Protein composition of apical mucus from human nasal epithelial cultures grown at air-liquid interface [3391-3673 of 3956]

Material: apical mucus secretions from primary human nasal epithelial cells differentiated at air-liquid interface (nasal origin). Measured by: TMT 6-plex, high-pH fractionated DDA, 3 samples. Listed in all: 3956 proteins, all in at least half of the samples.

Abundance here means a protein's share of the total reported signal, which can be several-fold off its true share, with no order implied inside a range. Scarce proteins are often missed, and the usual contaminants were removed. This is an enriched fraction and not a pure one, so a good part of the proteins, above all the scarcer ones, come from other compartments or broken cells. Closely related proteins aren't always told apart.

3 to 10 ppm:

| symbol | accession | protein |
| --- | --- | --- |
| ACOX3 | O15254 | Peroxisomal acyl-coenzyme A oxidase 3 |
| ANO10 | Q9NW15 | Anoctamin-10 |
| ANXA9 | O76027 | Annexin A9 |
| ARHGAP39 | Q9C0H5 | Rho GTPase-activating protein 39 |
| BBS4 | Q96RK4 | BBSome complex member BBS4 |
| BCKDHA | P12694 | 2-oxoisovalerate dehydrogenase subunit alpha, mitochondrial |
| C11orf52 | Q96A22 | Uncharacterized protein C11orf52 |
| C11orf68 | Q9H3H3 | UPF0696 protein C11orf68 |
| CTDSP1 | Q9GZU7 | Carboxy-terminal domain RNA polymerase II polypeptide A small phosphatase 1 |
| EOGT | Q5NDL2 | EGF domain-specific O-linked N-acetylglucosamine transferase |
| FAM177A1 | Q8N128 | Protein FAM177A1 |
| GBP4 | Q96PP9 | Guanylate-binding protein 4 |
| GGT7 | Q9UJ14 | Glutathione hydrolase 7 |
| GIT2 | Q14161 | ARF GTPase-activating protein GIT2 |
| HSD17B11 | Q8NBQ5 | Estradiol 17-beta-dehydrogenase 11 |
| IKBKG | Q9Y6K9 | NF-kappa-B essential modulator |
| JAK1 | P23458 | Tyrosine-protein kinase JAK1 |
| KIAA1671 | Q9BY89 | Uncharacterized protein KIAA1671 |
| LIFR | P42702 | Leukemia inhibitory factor receptor |
| LTBP4 | Q8N2S1 | Latent-transforming growth factor beta-binding protein 4 |
| MLYCD | O95822 | Malonyl-CoA decarboxylase, mitochondrial |
| MRPS9 | P82933 | Small ribosomal subunit protein uS9m |
| MYBBP1A | Q9BQG0 | Myb-binding protein 1A |
| NCOA5 | Q9HCD5 | Nuclear receptor coactivator 5 |
| NID2 | Q14112 | Nidogen-2 |
| NME7 | Q9Y5B8 | Nucleoside diphosphate kinase homolog 7 |
| NUDT15 | Q9NV35 | Nucleotide triphosphate diphosphatase NUDT15 |
| OGFR | Q9NZT2 | Opioid growth factor receptor |
| OSBPL7 | Q9BZF2 | Oxysterol-binding protein-related protein 7 |
| PARP10 | Q53GL7 | Protein mono-ADP-ribosyltransferase PARP10 |
| PHLDB2 | Q86SQ0 | Pleckstrin homology-like domain family B member 2 |
| PLEKHG3 | A1L390 | Pleckstrin homology domain-containing family G member 3 |
| PPFIA1 | Q13136 | Liprin-alpha-1 |
| PRPF38B | Q5VTL8 | Pre-mRNA-splicing factor 38B |
| RBMS2 | Q15434 | RNA-binding motif, single-stranded-interacting protein 2 |
| SEC24B | O95487 | Protein transport protein Sec24B |
| SEC61B | P60468 | Protein transport protein Sec61 subunit beta |
| SLC16A1 | P53985 | Monocarboxylate transporter 1 |
| SMARCC1 | Q92922 | SWI/SNF complex subunit SMARCC1 |
| SMC1A | Q14683 | Structural maintenance of chromosomes protein 1A |
| SMU1 | Q2TAY7 | WD40 repeat-containing protein SMU1 |
| SRRM1 | Q8IYB3 | Serine/arginine repetitive matrix protein 1 |
| THOC3 | Q96J01 | THO complex subunit 3 |
| THYN1 | Q9P016 | Thymocyte nuclear protein 1 |
| TOR1A | O14656 | Torsin-1A |
| WNT5A | P41221 | Protein Wnt-5a |
| ZMYM4 | Q5VZL5 | Zinc finger MYM-type protein 4 |
| ZPR1 | O75312 | Zinc finger protein ZPR1 |

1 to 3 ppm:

| symbol | accession | description |
| --- | --- | --- |
| AARS2 | Q5JTZ9 | Alanine--tRNA ligase, mitochondrial |
| ABAT | P80404 | 4-aminobutyrate aminotransferase, mitochondrial |
| ABHD12 | Q8N2K0 | Lysophosphatidylserine lipase ABHD12 |
| ABHD17B | Q5VST6 | Alpha/beta hydrolase domain-containing protein 17B |
| ABLIM1 | O14639 | Actin-binding LIM protein 1 |
| ACSS1 | Q9NUB1 | Acetyl-coenzyme A synthetase 2-like, mitochondrial |
| ADAM19 | Q9H013 | Disintegrin and metalloproteinase domain-containing protein 19 |
| ADGRE2 | Q9UHX3 | Adhesion G protein-coupled receptor E2 |
| ADPGK | Q9BRR6 | ADP-dependent glucokinase |
| AGK | Q53H12 | Acylglycerol kinase, mitochondrial |
| ALG5 | Q9Y673 | Dolichyl-phosphate beta-glucosyltransferase |
| AMDHD2 | Q9Y303 | N-acetylglucosamine-6-phosphate deacetylase |
| ANKS1A | Q92625 | Ankyrin repeat and SAM domain-containing protein 1A |
| APAF1 | O14727 | Apoptotic protease-activating factor 1 |
| APOOL | Q6UXV4 | MICOS complex subunit MIC27 |
| ARFGEF3 | Q5TH69 | Brefeldin A-inhibited guanine nucleotide-exchange protein 3 |
| ARMC6 | Q6NXE6 | Armadillo repeat-containing protein 6 |
| ASCC1 | Q8N9N2 | Activating signal cointegrator 1 complex subunit 1 |
| ATF6 | P18850 | Cyclic AMP-dependent transcription factor ATF-6 alpha |
| ATP2C1 | P98194 | Calcium-transporting ATPase type 2C member 1 |
| ATP5ME | P56385 | ATP synthase F(0) complex subunit e, mitochondrial |
| ATP5MJ | P56378 | ATP synthase F(0) complex subunit j, mitochondrial |
| ATP6V1F | Q16864 | V-type proton ATPase subunit F |
| ATXN2 | Q99700 | Ataxin-2 |
| BBOX1 | O75936 | Gamma-butyrobetaine dioxygenase |
| BCCIP | Q9P287 | BRCA2 and CDKN1A-interacting protein |
| BDH1 | Q02338 | D-beta-hydroxybutyrate dehydrogenase, mitochondrial |
| BECN1 | Q14457 | Beclin-1 |
| BICD2 | Q8TD16 | Protein bicaudal D homolog 2 |
| BSPRY | Q5W0U4 | B box and SPRY domain-containing protein |
| BST1 | Q10588 | ADP-ribosyl cyclase/cyclic ADP-ribose hydrolase 2 |
| BTN3A3 | O00478 | Butyrophilin subfamily 3 member A3 |
| CBX5 | P45973 | Chromobox protein homolog 5 |
| CCDC170 | Q8IYT3 | Coiled-coil domain-containing protein 170 |
| CDC34 | P49427 | Ubiquitin-conjugating enzyme E2 R1 |
| CDC37L1 | Q7L3B6 | Hsp90 co-chaperone Cdc37-like 1 |
| CDH13 | P55290 | Cadherin-13 |
| CDIPT | O14735 | CDP-diacylglycerol--inositol 3-phosphatidyltransferase |
| CDS1 | Q92903 | Phosphatidate cytidylyltransferase 1 |
| CHD4 | Q14839 | Chromodomain-helicase-DNA-binding protein 4 |
| CHD9NB | A0A1B0GV96 | CHD9 neighbor protein |
| CHST3 | Q7LGC8 | Carbohydrate sulfotransferase 3 |
| CIRBP | Q14011 | Cold-inducible RNA-binding protein |
| CLCN7 | P51798 | H(+)/Cl(-) exchange transporter 7 |
| CLDND1 | Q9NY35 | Claudin domain-containing protein 1 |
| CLNS1A | P54105 | Methylosome subunit pICln |
| COL4A2 | P08572 | Collagen alpha-2(IV) chain |
| COMMD2 | Q86X83 | COMM domain-containing protein 2 |
| COMMD6 | A0A3Q1M2B5 | COMM domain containing 6 |
| CPSF1 | Q10570 | Cleavage and polyadenylation specificity factor subunit 1 |
| CPT1A | P50416 | Carnitine O-palmitoyltransferase 1, liver isoform |
| CRACDL | Q6NV74 | CRACD-like protein |
| CSF3 | P09919 | Granulocyte colony-stimulating factor |
| CSTF2 | P33240 | Cleavage stimulation factor subunit 2 |
| CXCL16 | Q9H2A7 | C-X-C motif chemokine 16 |
| CYP4X1 | Q8N118 | Cytochrome P450 4X1 |
| DCLK1 | O15075 | Serine/threonine-protein kinase DCLK1 |
| DDB2 | Q92466 | DNA damage-binding protein 2 |
| DDX18 | Q9NVP1 | ATP-dependent RNA helicase DDX18 |
| DENND10P1 | Q6NSW5 | Putative DENN domain-containing protein 10 B |
| DEPTOR | Q8TB45 | DEP domain-containing mTOR-interacting protein |
| DHRS11 | Q6UWP2 | Dehydrogenase/reductase SDR family member 11 |
| DLG3 | Q92796 | Disks large homolog 3 |
| DPH5 | Q9H2P9 | Diphthine methyl ester synthase |
| DTX4 | Q9Y2E6 | E3 ubiquitin-protein ligase DTX4 |
| DVL2 | O14641 | Segment polarity protein dishevelled homolog DVL-2 |
| EFNB2 | P52799 | Ephrin-B2 |
| EIPR1 | Q53HC9 | EARP and GARP complex-interacting protein 1 |
| EML3 | Q32P44 | Echinoderm microtubule-associated protein-like 3 |
| EPB41L5 | Q9HCM4 | Band 4.1-like protein 5 |
| EXOC6 | Q8TAG9 | Exocyst complex component 6 |
| FAM20A | Q96MK3 | Pseudokinase FAM20A |
| FAM91A1 | Q658Y4 | Protein FAM91A1 |
| FARP2 | O94887 | FERM, ARHGEF and pleckstrin domain-containing protein 2 |
| FBXO22 | Q8NEZ5 | F-box only protein 22 |
| FHIT | P49789 | Bis(5'-adenosyl)-triphosphatase |
| FHL1 | Q13642 | Four and a half LIM domains protein 1 |
| FLRT2 | O43155 | Leucine-rich repeat transmembrane protein FLRT2 |
| FLRT3 | Q9NZU0 | Leucine-rich repeat transmembrane protein FLRT3 |
| FN3K | Q9H479 | Fructosamine-3-kinase |
| FPGT | O14772 | Fucose-1-phosphate guanylyltransferase |
| GALK2 | Q01415 | N-acetylgalactosamine kinase |
| GSDMC | Q9BYG8 | Gasdermin-C |
| GTPBP2 | Q9BX10 | GTP-binding protein 2 |
| HDDC3 | Q8N4P3 | Guanosine-3',5'-bis(diphosphate) 3'-pyrophosphohydrolase MESH1 |
| HEATR5A | Q86XA9 | HEAT repeat-containing protein 5A |
| HIF1AN | Q9NWT6 | Hypoxia-inducible factor 1-alpha inhibitor |
| HLA-DQB1 | P01920 | HLA class II histocompatibility antigen, DQ beta 1 chain |
| HSPA14 | Q0VDF9 | Heat shock 70 kDa protein 14 |
| ICA1 | Q05084 | Islet cell autoantigen 1 |
| IFI35 | P80217 | Interferon-induced 35 kDa protein |
| IFNGR1 | P15260 | Interferon gamma receptor 1 |
| IPO4 | Q8TEX9 | Importin-4 |
| ITGB3 | P05106 | Integrin beta-3 |
| LARP7 | Q4G0J3 | La-related protein 7 |
| LDAF1 | Q96B96 | Lipid droplet assembly factor 1 |
| LFNG | Q8NES3 | Beta-1,3-N-acetylglucosaminyltransferase lunatic fringe |
| LRCH3 | Q96II8 | DISP complex protein LRCH3 |
| LRRC40 | Q9H9A6 | Leucine-rich repeat-containing protein 40 |
| LRSAM1 | Q6UWE0 | E3 ubiquitin-protein ligase LRSAM1 |
| LY6D | Q14210 | Lymphocyte antigen 6D |
| MAGED1 | Q9Y5V3 | Melanoma-associated antigen D1 |
| MAIP1 | Q8WWC4 | m-AAA protease-interacting protein 1, mitochondrial |
| MAP1B | P46821 | Microtubule-associated protein 1B |
| MAPKAP1 | Q9BPZ7 | Target of rapamycin complex 2 subunit MAPKAP1 |
| MAST4 | O15021 | Microtubule-associated serine/threonine-protein kinase 4 |
| MATN3 | O15232 | Matrilin-3 |
| MDP1 | Q86V88 | Magnesium-dependent phosphatase 1 |
| MID1 | O15344 | E3 ubiquitin-protein ligase Midline-1 |
| MKRN2 | Q9H000 | E3 ubiquitin-protein ligase makorin-2 |
| MLF1 | P58340 | Myeloid leukemia factor 1 |
| MLST8 | Q9BVC4 | Target of rapamycin complex subunit LST8 |
| MRPL2 | Q5T653 | Large ribosomal subunit protein uL2m |
| MRPL27 | Q9P0M9 | Large ribosomal subunit protein bL27m |
| MRPL45 | Q9BRJ2 | Large ribosomal subunit protein mL45 |
| MRPS18A | Q9NVS2 | Large ribosomal subunit protein mL66 |
| MRPS2 | Q9Y399 | Small ribosomal subunit protein uS2m |
| MRPS26 | Q9BYN8 | Small ribosomal subunit protein mS26 |
| MRPS27 | Q92552 | Small ribosomal subunit protein mS27 |
| MTCH1 | Q9NZJ7 | Mitochondrial carrier homolog 1 |
| MTMR12 | Q9C0I1 | Myotubularin-related protein 12 |
| MYO9B | Q13459 | Unconventional myosin-IXb |
| NBEAL1 | Q6ZS30 | Neurobeachin-like protein 1 |
| NDUFA12 | Q9UI09 | NADH dehydrogenase [ubiquinone] 1 alpha subcomplex subunit 12 |
| NDUFA4 | O00483 | Cytochrome c oxidase subunit NDUFA4 |
| NDUFC2 | O95298 | NADH dehydrogenase [ubiquinone] 1 subunit C2 |
| NF1 | P21359 | Neurofibromin |
| NLRP2 | Q9NX02 | NACHT, LRR and PYD domains-containing protein 2 |
| NLRX1 | Q86UT6 | NLR family member X1 |
| NUBP2 | Q9Y5Y2 | Cytosolic Fe-S cluster assembly factor NUBP2 |
| NUFIP2 | Q7Z417 | FMR1-interacting protein NUFIP2 |
| NUMB | P49757 | Protein numb homolog |
| NUP107 | P57740 | Nuclear pore complex protein Nup107 |
| NUP133 | Q8WUM0 | Nuclear pore complex protein Nup133 |
| NUP37 | Q8NFH4 | Nucleoporin Nup37 |
| NUP88 | Q99567 | Nuclear pore complex protein Nup88 |
| OCIAD1 | Q9NX40 | OCIA domain-containing protein 1 |
| OSBPL2 | Q9H1P3 | Oxysterol-binding protein-related protein 2 |
| OXSM | Q9NWU1 | 3-oxoacyl-[acyl-carrier-protein] synthase, mitochondrial |
| PAAF1 | Q9BRP4 | Proteasomal ATPase-associated factor 1 |
| PACRG | Q96M98 | Parkin coregulated gene protein |
| PACS1 | Q6VY07 | Phosphofurin acidic cluster sorting protein 1 |
| PARP12 | Q9H0J9 | Protein mono-ADP-ribosyltransferase PARP12 |
| PCSK6 | P29122 | Proprotein convertase subtilisin/kexin type 6 |
| PCTP | Q9UKL6 | Phosphatidylcholine transfer protein |
| PDCL | Q13371 | Phosducin-like protein |
| PDS5B | Q9NTI5 | Sister chromatid cohesion protein PDS5 homolog B |
| PHYKPL | Q8IUZ5 | 5-phosphohydroxy-L-lysine phospho-lyase |
| PIK3R4 | Q99570 | Phosphoinositide 3-kinase regulatory subunit 4 |
| PLA2G4A | P47712 | Cytosolic phospholipase A2 |
| PNN | Q9H307 | Pinin |
| POLDIP2 | Q9Y2S7 | Polymerase delta-interacting protein 2 |
| POLR2A | P24928 | DNA-directed RNA polymerase II subunit RPB1 |
| POLR2E | P19388 | DNA-directed RNA polymerases I, II, and III subunit RPABC1 |
| PPP1R11 | O60927 | E3 ubiquitin-protein ligase PPP1R11 |
| PPP2R5A | Q15172 | Serine/threonine-protein phosphatase 2A 56 kDa regulatory subunit alpha isoform |
| PREPL | Q4J6C6 | Prolyl endopeptidase-like |
| PRSS27 | Q9BQR3 | Serine protease 27 |
| PSG4 | Q00888 | Pregnancy-specific beta-1-glycoprotein 4 |
| PSMG2 | Q969U7 | Proteasome assembly chaperone 2 |
| PTCD3 | Q96EY7 | Small ribosomal subunit protein mS39 |
| PTPN2 | P17706 | Tyrosine-protein phosphatase non-receptor type 2 |
| PYM1 | Q9BRP8 | Partner of Y14 and mago |
| RAB31 | Q13636 | Ras-related protein Rab-31 |
| RAB32 | Q13637 | Ras-related protein Rab-32 |
| RBM10 | P98175 | RNA-binding protein 10 |
| RBMS1 | P29558 | RNA-binding motif, single-stranded-interacting protein 1 |
| RDH13 | Q8NBN7 | Retinol dehydrogenase 13 |
| RICTOR | Q6R327 | Rapamycin-insensitive companion of mTOR |
| RIT1 | Q92963 | GTP-binding protein Rit1 |
| RSL1D1 | O76021 | Ribosomal L1 domain-containing protein 1 |
| SARS2 | Q9NP81 | Serine--tRNA ligase, mitochondrial |
| SCAMP3 | O14828 | Secretory carrier-associated membrane protein 3 |
| SCYL1 | Q96KG9 | N-terminal kinase-like protein |
| SDSL | Q96GA7 | Serine dehydratase-like |
| SELENOO | Q9BVL4 | Protein adenylyltransferase SelO, mitochondrial |
| SEMA4D | Q92854 | Semaphorin-4D |
| SERINC1 | Q9NRX5 | Serine incorporator 1 |
| SERINC3 | Q13530 | Serine incorporator 3 |
| SH3BP1 | Q9Y3L3 | SH3 domain-binding protein 1 |
| SHPK | Q9UHJ6 | Sedoheptulokinase |
| SLC27A2 | O14975 | Long-chain fatty acid transport protein 2 |
| SLC2A3 | P11169 | Solute carrier family 2, facilitated glucose transporter member 3 |
| SLC35B2 | Q8TB61 | Adenosine 3'-phospho 5'-phosphosulfate transporter 1 |
| SLC37A2 | Q8TED4 | Glucose-6-phosphate exchanger SLC37A2 |
| SLC38A2 | Q96QD8 | Sodium-coupled neutral amino acid symporter 2 |
| SLC44A1 | Q8WWI5 | Choline transporter-like protein 1 |
| SLIRP | Q9GZT3 | SRA stem-loop-interacting RNA-binding protein, mitochondrial |
| SMAP1 | Q8IYB5 | Stromal membrane-associated protein 1 |
| SMC3 | Q9UQE7 | Structural maintenance of chromosomes protein 3 |
| SPPL2B | Q8TCT7 | Signal peptide peptidase-like 2B |
| SRPRA | P08240 | Signal recognition particle receptor subunit alpha |
| STEAP3 | Q658P3 | Metalloreductase STEAP3 |
| STK11IP | Q8N1F8 | Serine/threonine-protein kinase 11-interacting protein |
| STRA6 | Q9BX79 | Receptor for retinol uptake STRA6 |
| STX11 | O75558 | Syntaxin-11 |
| STX18 | Q9P2W9 | Syntaxin-18 |
| SUMF1 | Q8NBK3 | Formylglycine-generating enzyme |
| SUN2 | Q9UH99 | SUN domain-containing protein 2 |
| SYVN1 | Q86TM6 | E3 ubiquitin-protein ligase synoviolin |
| TAB1 | Q15750 | TGF-beta-activated kinase 1 and MAP3K7-binding protein 1 |
| TBC1D22A | Q8WUA7 | TBC1 domain family member 22A |
| TEAD1 | P28347 | Transcriptional enhancer factor TEF-1 |
| TECPR1 | Q7Z6L1 | Tectonin beta-propeller repeat-containing protein 1 |
| TFAM | Q00059 | Transcription factor A, mitochondrial |
| TFE3 | P19532 | Transcription factor E3 |
| TMED1 | Q13445 | Transmembrane emp24 domain-containing protein 1 |
| TMEM63A | O94886 | Mechanosensitive cation channel TMEM63A |
| TMEM63B | Q5T3F8 | Mechanosensitive cation channel TMEM63B |
| TMEM65 | Q6PI78 | Transmembrane protein 65 |
| TMEM87A | Q8NBN3 | Transmembrane protein 87A |
| TMF1 | P82094 | TATA element modulatory factor |
| TNFSF9 | P41273 | Tumor necrosis factor ligand superfamily member 9 |
| TOR3A | Q9H497 | Torsin-3A |
| TP53BP1 | Q12888 | TP53-binding protein 1 |
| TP53RK | Q96S44 | EKC/KEOPS complex subunit TP53RK |
| TPRN | Q4KMQ1 | Taperin |
| TRAF7 | Q6Q0C0 | E3 ubiquitin-protein ligase TRAF7 |
| TRAPPC8 | Q9Y2L5 | Trafficking protein particle complex subunit 8 |
| TTC39A | Q5SRH9 | Tetratricopeptide repeat protein 39A |
| U2SURP | O15042 | U2 snRNP-associated SURP motif-containing protein |
| UBAP1 | Q9NZ09 | Ubiquitin-associated protein 1 |
| UBP1 | Q9NZI7 | Upstream-binding protein 1 |
| UBTF | P17480 | Nucleolar transcription factor 1 |
| UBXN7 | O94888 | UBX domain-containing protein 7 |
| UNC119B | A6NIH7 | Protein unc-119 homolog B |
| UPF2 | Q9HAU5 | Regulator of nonsense transcripts 2 |
| VAMP5 | O95183 | Vesicle-associated membrane protein 5 |
| VKORC1 | Q9BQB6 | Vitamin K epoxide reductase complex subunit 1 |
| WDR18 | Q9BV38 | WD repeat-containing protein 18 |
| WDR37 | Q9Y2I8 | WD repeat-containing protein 37 |
| WDR6 | Q9NNW5 | tRNA (34-2'-O)-methyltransferase regulator WDR6 |
| ZBTB8OS | Q8IWT0 | Protein archease |
| ZMAT2 | Q96NC0 | Zinc finger matrin-type protein 2 |
| ZZEF1 | O43149 | Zinc finger ZZ-type and EF-hand domain-containing protein 1 |